# Metabolites identified in extracts of heat-shocked Caenorhabditis elegans N2

Wild-type N2 nematodes were heat shocked, and samples were pooled, resuspended in water and analysed by liquid chromatography–tandem mass spectrometry in positive and negative mode. The work belongs to an isotopic ratio outlier analysis (IROA) study that used high-sensitivity NMR to identify an unknown metabolite isolated from a chromatographic fraction. Compounds were named by matching tandem mass spectra to reference libraries.

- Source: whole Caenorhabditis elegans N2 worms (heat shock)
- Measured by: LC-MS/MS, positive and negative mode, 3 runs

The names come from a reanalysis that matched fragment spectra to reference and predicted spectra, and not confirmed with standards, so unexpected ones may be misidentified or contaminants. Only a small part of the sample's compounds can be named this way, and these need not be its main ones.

metabolite	runs found in
N-Acetylhistidine	3/3
Pantothenic acid	3/3
Uric acid	3/3
Malic acid	2/3
Taurine	2/3

The names include common small polar metabolites: malic acid from the citric acid cycle, uric acid from purine breakdown, taurine, and pantothenic acid (vitamin B5), the precursor of coenzyme A, which worms obtain from their bacterial food. The samples were pooled, so the three runs are technical repeats of one mixture rather than independent biological replicates.